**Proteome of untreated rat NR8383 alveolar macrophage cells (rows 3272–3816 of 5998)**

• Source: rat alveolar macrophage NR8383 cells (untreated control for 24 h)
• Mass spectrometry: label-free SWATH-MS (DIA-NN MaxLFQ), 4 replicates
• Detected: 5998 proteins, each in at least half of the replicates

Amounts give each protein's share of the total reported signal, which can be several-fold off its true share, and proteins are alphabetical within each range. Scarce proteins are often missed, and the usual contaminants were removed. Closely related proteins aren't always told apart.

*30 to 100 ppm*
Aaas (Aladin WD repeat nucleoporin); AABR07034438.1 (UBX domain protein 7); Abcb8 (Mitochondrial potassium channel ATP-binding subunit); Abcd1 (ATP-binding cassette sub-family D member 1); Acadsb (Short/branched chain specific acyl-CoA dehydrogenase, mitochondrial); Ado (2-aminoethanethiol dioxygenase); Akap11 (A-kinase anchor protein 11); Akap2 (A-kinase anchor protein 2); Akt2 (RAC-beta serine/threonine-protein kinase); Alad (Delta-aminolevulinic acid dehydratase); Alg2 (Alpha-1,3/1,6-mannosyltransferase ALG2).
Ap1s2 (AP complex subunit sigma); Ap3m2 (AP-3 complex subunit mu-2); Apaf1 (Apoptotic protease-activating factor 1); Arih2 (RBR-type E3 ubiquitin transferase); Armc1 (Armadillo repeat-containing protein 1); Atpaf2 (ATP synthase mitochondrial F1 complex assembly factor 2); Atxn2 (Ataxin 2); B2m (Beta-2-microglobulin); Bag5 (BAG family molecular chaperone regulator 5); Becn1 (Beclin-1); Bloc1s4 (Biogenesis of lysosomal organelles complex 1 subunit 4).
Bloc1s5 (Biogenesis of lysosome-related organelles complex 1 subunit 5); Brd4 (Bromodomain containing 4); Cant1 (Soluble calcium-activated nucleotidase 1); Card19 (Caspase recruitment domain family, member 19); Card6 (Caspase recruitment domain family, member 6); Cc2d1a (Coiled-coil and C2 domain-containing protein 1A); Ccm2 (CCM2 scaffold protein); Cdc16 (CDC16 cell division cycle 16 homolog (S. cerevisiae)); Cdk5 (Cyclin-dependent kinase 5); Cdkn2aip (CDKN2A-interacting protein); Cdkn2c (Cyclin-dependent kinase inhibitor 2C).
Cfh (Complement factor H); Cgas (Cyclic GMP-AMP synthase); Cnot2 (CCR4-NOT transcription complex, subunit 2); Cnot9 (CCR4-NOT transcription complex subunit 9); Cox5b (Cytochrome c oxidase subunit 5B, mitochondrial); Crat (Carnitine O-acetyltransferase); Ctsf (Cathepsin F); Ctso (Cathepsin O); D2hgdh (D-2-hydroxyglutarate dehydrogenase, mitochondrial); Ddx27 (RNA helicase); Ddx41 (RNA helicase).
Ddx52 (Probable ATP-dependent RNA helicase DDX52); Dennd1c (DENN/MADD domain containing 1C); Dhrsx (Dehydrogenase/reductase X-linked); Dlgap4 (Disks large-associated protein 4); Dnajc8 (DnaJ homolog subfamily C member 8); Dnmt1 (DNA (cytosine-5)-methyltransferase 1); Dohh (Deoxyhypusine hydroxylase); Dus3l (tRNA-dihydrouridine(47) synthase [NAD(P)(+)]-like); Edem1 (alpha-1,2-Mannosidase); Eef1akmt4 (EEF1A lysine methyltransferase 4); Efr3a (EFR3 homolog A).
Eif1a (Eukaryotic translation initiation factor 1A); Elac2 (Zinc phosphodiesterase ELAC protein 2); ENSRNOG00000067560 (LINE-1 type transposase domain-containing 1); ENSRNOG00000068353 (Transcription elongation factor SPT4); Epn1 (Epsin-1); Fam172a (Family with sequence similarity 172, member A); Fcgrt (IgG receptor FcRn large subunit p51); Fgfr1op2 (FGFR1 oncogene partner 2 homolog); Fhip2a (FHF complex subunit HOOK interacting protein 2A); Fip1l1 (Pre-mRNA 3'-end-processing factor FIP1); Foxk1 (Forkhead box K1).
Fto (Alpha-ketoglutarate-dependent dioxygenase FTO); Fxyd2 (Sodium/potassium-transporting ATPase subunit gamma); G4 (Uncharacterized protein C6orf47 homolog); Gabpa (GA binding protein transcription factor subunit alpha); Gcsh (Glycine cleavage system H protein, mitochondrial); Gde1 (Glycerophosphodiester phosphodiesterase 1); Ggct (Gamma-glutamyl cyclotransferase); Golt1b (Golgi transport 1B); Gpat3 (Glycerol-3-phosphate acyltransferase 3); Gtf2b (Transcription initiation factor IIB); Hacl1 (2-hydroxyacyl-CoA lyase 1).
Hat1 (Histone acetyltransferase type B catalytic subunit); Hectd3 (HECT domain E3 ubiquitin protein ligase 3); Idua (Alpha-L-iduronidase); Ints12 (Integrator complex subunit 12); Irf9 (Interferon regulatory factor 9); Jak1 (Tyrosine-protein kinase); Kif3a (Kinesin-like protein); Kif3b (Kinesin-like protein); Klc2 (Kinesin light chain); Klc4 (Kinesin light chain 4); Klhl36 (Kelch-like protein 36).
Kras (GTPase KRas); Krr1 (KRR1 small subunit processome component); Lacc1 (Laccase domain containing 1); LOC679149 (Carboxylic ester hydrolase); Lsm1 (U6 snRNA-associated Sm-like protein LSm1); Lsm4 (U6 snRNA-associated Sm-like protein LSm4); Lyar (Cell growth-regulating nucleolar protein); Mapkapk5 (non-specific serine/threonine protein kinase); Mcat (Malonyl-CoA-acyl carrier protein transacylase); Mcm3ap (Minichromosome maintenance complex component 3 associated protein); Mecp2 (Methyl-CpG-binding protein 2).
Mrpl24 (Large ribosomal subunit protein uL24m); Mrpl3 (Large ribosomal subunit protein uL3m); Mrps24 (Mitochondrial ribosomal protein S24); Mrps35 (Mitochondrial ribosomal protein S35); Mrps7 (Small ribosomal subunit protein uS7m); Msmo1 (Methylsterol monooxygenase 1); Nat9 (N-acetyltransferase 9); Ncdn (Neurochondrin); Ndufaf7 (Protein arginine methyltransferase NDUFAF7, mitochondrial); Nemp1 (Nuclear envelope integral membrane protein 1); Nkrf (NF-kappaB repressing factor).
Nmnat1 (Nicotinamide-nucleotide adenylyltransferase); Nt5c3a (5'-nucleotidase); Nucb1 (Nucleobindin-1); Nudt3 (Diphosphoinositol polyphosphate phosphohydrolase 1); Odr4 (Protein odr-4 homolog); Ogfr (Opioid growth factor receptor); Os9 (Protein OS-9); Osbpl1a (Oxysterol-binding protein-related protein 1); Otud4 (ubiquitinyl hydrolase 1); Parn (Poly(A)-specific ribonuclease PARN); Patl1 (Protein PAT1 homolog 1).
Pcif1 (Phosphorylated CTD interacting factor 1); Pdcd2l (Programmed cell death 2-like); Pdk2 ([Pyruvate dehydrogenase (acetyl-transferring)] kinase isozyme 2, mitochondrial); Phf2 (PHD finger protein 2); Pigt (Phosphatidylinositol glycan anchor biosynthesis, class T); Pithd1 (PITH domain containing 1); Plod1 (Procollagen-lysine,2-oxoglutarate 5-dioxygenase 1); Polr2g (DNA-directed RNA polymerase II subunit RPB7); Pop1 (POP1 homolog, ribonuclease P/MRP subunit); Ppp1r10 (Serine/threonine-protein phosphatase 1 regulatory subunit 10); Ppt2 (Lysosomal thioesterase PPT2).
Ppwd1 (Peptidylprolyl isomerase domain and WD repeat containing 1); Prp4k (Serine/threonine-protein kinase PRP4 homolog); Psmd10 (26S proteasome non-ATPase regulatory subunit 10); Ptgs1 (Prostaglandin G/H synthase 1); Pusl1 (tRNA pseudouridine synthase); Pvr (PVR cell adhesion molecule); Rab24 (Max dimerization protein 3); Rabep2 (Rab GTPase-binding effector protein 2); Rabgef1 (RAB guanine nucleotide exchange factor 1); Rabif (Guanine nucleotide exchange factor MSS4); Rasa3 (Ras GTPase-activating protein 3).
Rbm22 (Pre-mRNA-splicing factor RBM22); Rbm26 (RNA binding motif protein 26); Rdh13 (Retinol dehydrogenase 13); Reep4 (Receptor expression-enhancing protein 4); Relch (RAB11 binding and LisH domain, coiled-coil and HEAT repeat containing); Reps1 (RALBP1 associated Eps domain containing 1); Retreg3 (Fam134c protein); Retsat (All-trans-retinol 13,14-reductase); Rhot2 (Mitochondrial Rho GTPase 2); Rpl38 (Large ribosomal subunit protein eL38); Rtn4ip1 (Reticulon 4 interacting protein 1).
Rwdd4 (RWD domain-containing protein 4); Samd4a (Protein Smaug homolog 1); Setd1a (SET domain containing 1A, histone lysine methyltransferase); Slc39a7 (Zinc transporter SLC39A7); Slc44a2 (Choline transporter-like protein 2); Slc7a6 (Y+L amino acid transporter 2); Smad2 (Mothers against decapentaplegic homolog 2); Smad4 (Mothers against decapentaplegic homolog 4); Smarce1 (SWI/SNF-related matrix-associated actin-dependent regulator of chromatin subfamily E member 1); Snx7 (Sorting nexin 7); Sort1 (Sortilin).
Spns1 (Protein spinster homolog 1); Spryd7 (SPRY domain-containing protein 7); Stam (Signal transducing adaptor molecule); Stard3 (StAR-related lipid transfer protein 3); Stard5 (StAR-related lipid transfer domain containing 5); Stard7 (StAR-related lipid transfer domain containing 7); Stk25 (Serine/threonine kinase 25); Strada (STE20-related kinase adapter protein alpha); Synj2bp (Synaptojanin-2-binding protein); Synrg (Synergin gamma); Taok1 (Serine/threonine-protein kinase TAO1).
Tap1 (Antigen peptide transporter 1); Tapt1 (Transmembrane anterior posterior transformation 1); Tars2 (Threonine--tRNA ligase, mitochondrial); Tbc1d14 (TBC1 domain family member 14); Tbce (Tubulin-specific chaperone E); Tecpr1 (Tectonin beta-propeller repeat-containing protein 1); Tprkb (EKC/KEOPS complex subunit Tprkb); Trappc6b (Trafficking protein particle complex subunit 6B); Triobp (TRIO and F-actin binding protein); Trip4 (Thyroid hormone receptor interactor 4); Ttc38 (Tetratricopeptide repeat protein 38).
Ttpal (Alpha tocopherol transfer protein like); Ube2g1 (Ubiquitin-conjugating enzyme E2 G1); Ube2q1 (Ubiquitin conjugating enzyme E2 Q1); Ubr2 (E3 ubiquitin-protein ligase); Usp16 (Ubiquitin carboxyl-terminal hydrolase 16); Usp9y (ubiquitinyl hydrolase 1); Uvrag (UV radiation resistance associated); Vps28 (Vacuolar protein sorting-associated protein 28 homolog); Wasl (Actin nucleation-promoting factor WASL); Wdr43 (WD repeat domain 43); Wdr45b (WD repeat domain 45B).
Zc3h13 (Zinc finger CCCH type containing 13); Zfp36l2 (mRNA decay activator protein ZFP36); Zfyve26 (Zinc finger FYVE domain-containing protein 26); Zw10 (Centromere/kinetochore protein zw10 homolog).

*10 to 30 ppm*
6430548M08Rikl (Similar to RIKEN cDNA 6430548M08); AABR07004876.1 (Ubiquitin-like protein FUBI-like); AABR07021573.2 (Similar to Actin, cytoplasmic 2 (Gamma-actin)); AABR07038554.1 (MAGE domain-containing protein); Aacs (Acetoacetyl-CoA synthetase); Aamp (Angio-associated, migratory cell protein); Abcb1 (ATP-dependent translocase ABCB1); Abcb4 (Phosphatidylcholine translocator ABCB4); Abcc1 (Multidrug resistance-associated protein 1); Acbd5 (Acyl-CoA-binding domain-containing protein 5); Acot13 (Acyl-CoA thioesterase 13); Adam10 (Disintegrin and metalloproteinase domain-containing protein 10); Adnp (Activity-dependent neuroprotector homeobox protein); Ak1 (Adenylate kinase isoenzyme 1); Ak6 (Adenylate kinase isoenzyme 6).
Akap17a (A-kinase anchoring protein 17A); Alkbh3 (Alpha-ketoglutarate-dependent dioxygenase alkB homolog 3); Amacr (Alpha-methylacyl-CoA racemase); Ankzf1 (tRNA endonuclease ANKZF1); Aph1a (Gamma-secretase subunit APH-1); Arhgap18 (Rho GTPase activating protein 18); Arhgap24 (Rho GTPase-activating protein 24); Arhgap31 (Rho GTPase activating protein 31); Arrdc1 (Arrestin domain-containing protein 1); Ascc2 (Activating signal cointegrator 1 complex subunit 2); Asf1a (Anti-silencing function 1A histone chaperone); Atf7 (Cyclic AMP-dependent transcription factor ATF-7); Atl2 (Atlastin GTPase 2); Atp6v0d2 (V-type proton ATPase subunit d 2); Axl (receptor protein-tyrosine kinase).
Bckdk (Branched-chain alpha-ketoacid dehydrogenase kinase); Bdh2 (Dehydrogenase/reductase SDR family member 6); Bloc1s1 (Biogenesis of lysosome-related organelles complex 1 subunit 1); Bms1 (BMS1 ribosome biogenesis factor); Bod1l1 (Biorientation of chromosomes in cell division 1-like 1); Bphl (Biphenyl hydrolase like); Brd2 (Bromodomain-containing protein 2); Bysl (Bystin); C2cd5 (C2 calcium-dependent domain containing 5); Cblb (E3 ubiquitin-protein ligase CBL-B); Cbx8 (Chromobox 8); Ccdc186 (Coiled-coil domain containing 186); Ccdc51 (Mitochondrial potassium channel); Cd82 (CD82 antigen); Cdc123 (Translation initiation factor eIF2 assembly protein).
Cdc23 (Cell division cycle 23); Cdipt (CDP-diacylglycerol--inositol 3-phosphatidyltransferase); Cdk16 (Cyclin-dependent kinase 16); Cdk2 (Cyclin-dependent kinase 2); Cdk4 (Cyclin-dependent kinase 4); Cdk9 (Cyclin-dependent kinase 9); Cebpz (CCAAT/enhancer binding protein zeta); Chchd6 (MICOS complex subunit Mic25); Chd2 (DNA helicase); Cic (Capicua transcriptional repressor); Cirbp (Cold-inducible RNA-binding protein); Clcn6 (Chloride channel protein); Cln8 (Protein CLN8); Commd1 (COMMD1 N-terminal domain-containing protein); Commd6 (COMM domain containing 6).
Copz2 (Coatomer subunit zeta); Cox15 (Cytochrome c oxidase assembly homolog COX15); Cox7a2 (Cytochrome c oxidase subunit 7A2, mitochondrial); Crocc (Ciliary rootlet coiled-coil, rootletin); Cryz (Quinone oxidoreductase); Cryzl1 (Crystallin zeta like 1); Csnk1d (Casein kinase I isoform delta); Ctcf (Transcriptional repressor CTCF); Ctr9 (CTR9 homolog, Paf1/RNA polymerase II complex component); Cul4a (Cullin 4A); Cyth1 (Cytohesin-1); Ddx3y (RNA helicase); Ddx50 (RNA helicase); Decr2 (Peroxisomal 2,4-dienoyl-CoA reductase [(3E)-enoyl-CoA-producing]); Def6 (DEF6 guanine nucleotide exchange factor).
Dgat1 (Diacylglycerol O-acyltransferase 1); Dhcr24 (Delta(24)-sterol reductase); Dhodh (Dihydroorotate dehydrogenase (quinone), mitochondrial); Dhrs11 (Dehydrogenase/reductase 11); Dhx30 (ATP-dependent RNA helicase DHX30); Dip2c (Disco-interacting protein 2 homolog C); Dnttip2 (Deoxynucleotidyltransferase, terminal, interacting protein 2); Dok1 (Docking protein 1); Dsp (Desmoplakin); Dym (Dymeclin); Dynlrb1 (Dynein light chain roadblock-type 1); Ecsit (Evolutionarily conserved signaling intermediate in Toll pathway, mitochondrial); Eif1 (Eukaryotic translation initiation factor 1); Elp2 (Elongator complex protein 2); Elp4 (Elongator complex protein 4).
Engase (mannosyl-glycoprotein endo-beta-N-acetylglucosaminidase); ENSRNOG00000065048 (Glyceraldehyde 3-phosphate dehydrogenase NAD(P) binding domain-containing protein); ENSRNOG00000069456 (phosphopyruvate hydratase); Entpd1 (Ectonucleoside triphosphate diphosphohydrolase 1); Epm2aip1 (EPM2A interacting protein 1); Exog (Exo/endonuclease G); Fahd2a (Oxaloacetate tautomerase Fahd2a, mitochondrial); Fam114a1 (Family with sequence similarity 114, member A1); Fam91a1 (Fam91a1 protein); Fmn1 (Formin 1); Fn3krp (protein-ribulosamine 3-kinase); Fryl (FRY like transcription coactivator); Fundc2 (FUN14 domain containing 2); Galc (Galactocerebrosidase); Gca (Grancalcin).
Gcc1 (GRIP and coiled-coil domain containing 1); Gcc2 (GRIP and coiled-coil domain-containing protein 2); Gmfg (Glia maturation factor gamma); Gmpr2 (GMP reductase); Gnl3l (Guanine nucleotide binding protein-like 3 (nucleolar)-like); Gosr1 (Golgi SNAP receptor complex member 1); Gpaa1 (Glycosylphosphatidylinositol anchor attachment 1); Gpcpd1 (Glycerophosphocholine phosphodiesterase GPCPD1); Gpkow (G-patch domain and KOW motifs-containing protein); Gpr107 (Protein GPR107); Gsk3a (Glycogen synthase kinase-3 alpha); Gstt2 (Glutathione S-transferase theta-2); Hax1 (HCLS1-associated protein X-1); Hdhd2 (Haloacid dehalogenase-like hydrolase domain-containing protein 2); Heatr6 (HEAT repeat-containing protein 6).
Helz2 (Helicase with zinc finger 2); Hikeshi (Protein Hikeshi); Hira (Protein HIRA); Hltf (Helicase-like transcription factor); Ifit1 (Interferon-induced protein with tetratricopeptide repeats 1); Ifit3 (Interferon-induced protein with tetratricopeptide repeats 3); Igsf8 (Immunoglobulin superfamily, member 8); Igtp (Interferon gamma induced GTPase); Ik (Protein Red); Il7r (Interleukin-7 receptor subunit alpha); Ilkap (Integrin-linked kinase-associated serine/threonine phosphatase 2C); Ints10 (Integrator complex subunit 10); Ints13 (Integrator complex subunit 13); Ints2 (Integrator complex subunit 2); Ints7 (Integrator complex subunit 7).
Ints9 (Integrator complex subunit 9); Isca2 (Iron-sulfur cluster assembly 2); Itpk1 (Inositol-tetrakisphosphate 1-kinase); Itpr1 (Inositol 1,4,5-trisphosphate-gated calcium channel ITPR1); Jmjd6 (Bifunctional arginine demethylase and lysyl-hydroxylase JMJD6); Kbtbd2 (Kelch repeat and BTB domain containing 2); Kdm1a (Lysine-specific histone demethylase); Kidins220 (Kinase D-interacting substrate of 220 kDa); Kif1b (Kinesin-like protein KIF1B); Lancl1 (Glutathione S-transferase LANCL1); Lemd3 (LEM domain containing 3); Leo1 (RNA polymerase-associated protein LEO1); Lilrb3l (Leukocyte immunoglobulin-like receptor subfamily B member 3-like); Limd2 (LIM domain-containing protein 2); Limk1 (LIM domain kinase 1).
LOC103692282 (CD244 molecule); LOC680385 (Similar to Sjogren syndrome antigen B); Lrrc20 (Leucine rich repeat containing 20); Ltn1 (E3 ubiquitin-protein ligase listerin); Luc7l (LUC7-like); Luzp1 (Leucine zipper protein 1); Med16 (Mediator of RNA polymerase II transcription subunit 16); Mettl2 (tRNA N(3)-methylcytidine methyltransferase); Mettl27 (Methyltransferase like 27); Mettl7a (Methyltransferase like 7A); Micall1 (MICAL-like protein 1); Mindy1 (Ubiquitin carboxyl-terminal hydrolase MINDY-1); Mlycd (Malonyl-CoA decarboxylase, mitochondrial); Mmgt1 (ER membrane protein complex subunit 5); Morf4l1 (Mortality factor 4-like protein 1).
Morf4l2 (Mortality factor 4-like protein 2); Mri1 (Methylthioribose-1-phosphate isomerase); Mrpl10 (Large ribosomal subunit protein uL10m); Mrpl17 (Large ribosomal subunit protein bL17m); Mrps11 (Mitochondrial ribosomal protein S11); Mrps25 (Small ribosomal subunit protein mS25); Mtmr12 (Myotubularin-related protein 12); Mx1 (Interferon-induced GTP-binding protein Mx1); Naa20 (N(alpha)-acetyltransferase 20, NatB catalytic subunit); Nabp1 (SOSS complex subunit B2); Nbn (Nibrin); Ndufa11 (NADH dehydrogenase [ubiquinone] 1 alpha subcomplex subunit 11); Nek6 (Serine/threonine-protein kinase Nek6); Nifk (MKI67 FHA domain-interacting nucleolar phosphoprotein); Noc2l (Nucleolar complex protein 2 homolog).
Nosip (Nitric oxide synthase-interacting protein); Nrbp1 (Nuclear receptor binding protein 1); Nrm (Nurim); Nsrp1 (Nuclear speckle splicing regulatory protein 1); Nsun4 (NOP2/Sun RNA methyltransferase 4); Nubp1 (Cytosolic Fe-S cluster assembly factor NUBP1); Nucks1 (Nuclear ubiquitous casein and cyclin-dependent kinase substrate 1); Nudcd1 (NudC domain-containing protein 1); Nxf7 (Nuclear RNA export factor 2-like); Oard1 (O-acyl-ADP-ribose deacylase 1); Pacs1 (Phosphofurin acidic cluster sorting protein 1); Palld (Palladin); Papola (Poly(A) polymerase); Parp9 (Poly (ADP-ribose) polymerase family, member 9); Pbrm1 (Polybromo 1).
Pdcd2 (Programmed cell death protein 2); Pdp1 ([Pyruvate dehydrogenase [acetyl-transferring]]-phosphatase 1, mitochondrial); Pex5 (Peroxisomal targeting signal 1 receptor); Phaf1 (Phagosome assembly factor 1); Pigk (GPI-anchor transamidase); Pip5k1a (Phosphatidylinositol 4-phosphate 5-kinase type-1 alpha); Pitpnm1 (Membrane-associated phosphatidylinositol transfer protein 1); Plcg1 (1-phosphatidylinositol 4,5-bisphosphate phosphodiesterase gamma-1); Plekhf1 (Pleckstrin homology domain-containing family F member 1); Plxnd1 (Plexin D1); Pmm1 (Phosphomannomutase); Pole3 (DNA polymerase epsilon subunit 3); Pom121 (Nuclear envelope pore membrane protein POM 121); Ppan (Peter pan homolog); Ppfibp1 (PPFIA binding protein 1).
Ppp2r5c (Serine/threonine-protein phosphatase 2A 56 kDa regulatory subunit); Ppp4r2 (Protein phosphatase 4, regulatory subunit 2); Ppp4r3b (Protein phosphatase 4, regulatory subunit 3B); Prkd2 (Serine/threonine-protein kinase D2); Psmg1 (Proteasome assembly chaperone 1); Psmg2 (Proteasome assembly chaperone 2); Ptp4a1 (Protein tyrosine phosphatase type IVA 1); Ptpn2 (Tyrosine-protein phosphatase non-receptor type 2); Pum3 (Pumilio homolog 3); Pwp1 (PWP1 homolog, endonuclein); Pxk (PX domain-containing protein kinase-like protein); Qrich1 (Glutamine-rich 1); Qtrt1 (Queuine tRNA-ribosyltransferase catalytic subunit 1); Rab22a (RAB22A, member RAS oncogene family); Rab23 (RAB23, member RAS oncogene family).
Rab3c (Ras-related protein Rab-3C); Rab43 (Ras-related protein Rab-43); Ralgapa1 (Ral GTPase-activating protein subunit alpha-1); Ranbp1 (RAN binding protein 1); Rasa1 (Ras GTPase-activating protein 1); Rasal2 (RAS protein activator like 2); Rbbp6 (RB binding protein 6, ubiquitin ligase); Rbck1 (RanBP-type and C3HC4-type zinc finger-containing protein 1); Rbm4b (RNA-binding protein 4B); Rbms2 (RNA binding motif, single stranded interacting protein 2); Rfc3 (Replication factor C subunit 3); Rfc4 (Replication factor C subunit 4); Rfc5 (Replication factor C subunit 5); RGD1559575 (Similar to novel protein); RGD1563917 (Similar to Nuclear autoantigen Sp-100 (Speckled 100 kDa)).
Rgs19 (Regulator of G-protein signaling 19); Rmdn1 (Regulator of microtubule dynamics protein 1); Rnf128 (Ring finger protein 128); Rnf13 (E3 ubiquitin-protein ligase RNF13); Rnf149 (Ring finger protein 149); Rnf25 (Ring finger protein 25); Rock1 (Rho-associated protein kinase 1); Romo1 (Reactive oxygen species modulator 1); Rpf2 (Ribosome production factor 2 homolog); Rpl7l1 (Ribosomal protein L7-like 1); Rpp30 (Ribonuclease P/MRP subunit p30); Rps6ka4 (Ribosomal protein S6 kinase); Rptor (Regulatory associated protein of MTOR, complex 1); Rrp1 (Ribosomal RNA processing 1); Sash1 (SAM and SH3 domain containing 1).
Scaf11 (SR-related CTD-associated factor 11); Scfd2 (Sec1 family domain containing 2); Scly (Selenocysteine lyase); Scyl3 (SCY1 like pseudokinase 3); Secisbp2l (SECIS binding protein 2-like); Selenof (Selenoprotein F); Sepsecs (O-phosphoseryl-tRNA(Sec) selenium transferase); Sh2b2 (SH2B adapter protein 2); Sik3 (non-specific serine/threonine protein kinase); Slc12a7 (Solute carrier family 12 member 7); Slc20a1 (Sodium-dependent phosphate transporter 1); Slc23a2 (Solute carrier family 23 member 2); Slc33a1 (Acetyl-coenzyme A transporter 1); Slc38a10 (Solute carrier family 38 member 10); Slc44a1 (Choline transporter-like protein 1).
Slc49a4 (Solute carrier family 49 member 4); Smarcad1 (SWI/SNF-related matrix-associated actin-dependent regulator of chromatin subfamily A containing DEAD/H box 1); Smc4 (Structural maintenance of chromosomes protein); Smcr8 (SMCR8-C9orf72 complex subunit); Smndc1 (Survival of motor neuron-related-splicing factor 30); Sms (Spermine synthase); Snx15 (Sorting nexin-15); Snx17 (Sorting nexin-17); Sowahc (Sosondowah ankyrin repeat domain family member C); Spg11 (SPG11 vesicle trafficking associated, spatacsin); Spg7 (Mitochondrial inner membrane m-AAA protease component paraplegin); Srp14 (Signal recognition particle 14 kDa protein); Stk11ip (Serine/threonine-protein kinase 11-interacting protein); Sts (Steryl-sulfatase); Stx17 (Syntaxin-17).
Stx18 (Syntaxin-18); Tap2 (Antigen peptide transporter 2); Tbc1d8b (TBC1 domain family member 8B); Tbl1x (Transducin (beta)-like 1 X-linked); Tbl2 (Transducin (beta)-like 2); Tfe3 (Transcription factor E3); Thoc5 (THO complex subunit 5 homolog); Thoc6 (THO complex subunit 6 homolog); Tifa (TRAF-interacting protein with FHA domain-containing protein A); Tm6sf2 (Transmembrane 6 superfamily member 2); Tmem104 (Transmembrane protein 104); Tmem106a (Transmembrane protein 106A); Tmem120a (Transmembrane protein 120A); Tmem205 (Transmembrane protein 205); Tmem245 (Transmembrane protein 245).
Tmub1 (Transmembrane and ubiquitin-like domain-containing protein 1); Tnip1 (TNFAIP3 interacting protein 1); Tomm22 (Mitochondrial import receptor subunit TOM22 homolog); Tp53rka (non-specific serine/threonine protein kinase); Tprg1l (Tumor protein p63-regulated gene 1-like protein); Tra2a (Transformer 2 alpha homolog); Traf3 (TNF receptor-associated factor); Trem2 (Triggering receptor expressed on myeloid cells 2); Trex1 (exodeoxyribonuclease III); Trim33 (RING-type E3 ubiquitin transferase); Trmt1 (tRNA (guanine(26)-N(2))-dimethyltransferase); Trmt2a (tRNA (uracil(54)-C(5))-methyltransferase); Tsc2 (Tuberin); Ubap1 (Ubiquitin-associated protein 1); Ubqln4 (Ubiquilin 4).
Uqcr10 (Complex III subunit 9); Usp47 (Ubiquitin carboxyl-terminal hydrolase 47); Utp15 (U3 small nucleolar RNA-associated protein 15 homolog); Utp23 (UTP23, small subunit processome component); Utp3 (Something about silencing protein 10); Vav3 (Vav guanine nucleotide exchange factor 3); Vezt (Vezatin); Vps37a (VPS37A subunit of ESCRT-I); Vrk2 (VRK serine/threonine kinase 2); Wapl (WAPL cohesin release factor); Wdr11 (WD repeat domain 11); Wdr26 (WD repeat-containing protein 26); Wdr48 (WD repeat-containing protein 48); Wdtc1 (WD and tetratricopeptide repeats 1); Wtap (Pre-mRNA-splicing regulator WTAP).
Xpnpep3 (Xaa-Pro aminopeptidase 3); Xylb (Xylulose kinase); Yipf4 (Protein YIPF4); Ythdc1 (YTH domain-containing protein 1); Ythdf1 (YTH domain-containing family protein); Zc3h15 (Zinc finger CCCH domain-containing protein 15); Zc3h18 (Zinc finger CCCH domain-containing protein 18); Zdhhc20 (Palmitoyltransferase); Zmym2 (Zinc finger MYM-type containing 2); Znf22 (Zinc finger protein 22); Znrd2 (Zinc ribbon domain containing 2); Zwint (Outer kinetochore KNL1 complex subunit ZWINT); Zzef1 (Zinc finger ZZ-type and EF-hand domain containing 1).